## mrpl12 – Large ribosomal subunit protein bL12m in Neurospora crassa

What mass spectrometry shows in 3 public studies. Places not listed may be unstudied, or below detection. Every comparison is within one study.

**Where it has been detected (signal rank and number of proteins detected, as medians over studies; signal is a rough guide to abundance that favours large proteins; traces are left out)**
- cultured cells | #750 of 3200 (2 studies, 370 to 1100)
- conidia | #2200 of 3600 (1 study)
- mycelium | #2400 of 3600 (1 study)